## Targeted polar metabolites in serum of control mice from a high-grade serous ovarian cancer model line

Blood serum was collected every two weeks from 8 weeks of age from control mice of a triple-mutant model of high-grade serous ovarian carcinoma. The controls carry the floxed Dicer1 and Pten alleles and the conditional Trp53 R172H allele but lack the Amhr2-Cre driver, so the mutations are never switched on in the reproductive tract and the mice do not develop tumours. A targeted panel of amino acids, amino acid derivatives, nucleosides and related small molecules was quantified by microchip capillary electrophoresis coupled to high-resolution mass spectrometry.

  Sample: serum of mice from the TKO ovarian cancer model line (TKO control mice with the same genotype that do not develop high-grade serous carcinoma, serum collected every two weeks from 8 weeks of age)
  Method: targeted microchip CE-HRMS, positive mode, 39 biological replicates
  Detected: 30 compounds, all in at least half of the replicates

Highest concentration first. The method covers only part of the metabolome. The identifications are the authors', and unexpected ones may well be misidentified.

Glutamine; Glycine; Lysine; Valine; Arginine; Alanine; Leucine; Threonine; Tyrosine; Isoleucine; Tryptophan; Methionine; Proline; Citrulline; Ornithine; Phenylalanine; Glutamic acid; Histidine; Choline; Serine; Asparagine; Betaine.
Carnitine; Nicotinamide; Aspartic acid; Aminoisobutyric acid; Hydroxyproline; Dimethylglycine; Aminoadipic acid; Cytidine.

Of the metabolites quantified, glutamine is the most concentrated, followed by glycine, lysine, valine and arginine, the usual pattern for circulating free amino acids. The urea cycle intermediates citrulline and ornithine are present at levels close to those of proline. The 39 replicates are serial samples taken every two weeks from a smaller number of mice. The panel covers only a few dozen preselected compounds, so the ranking says nothing about metabolites outside it.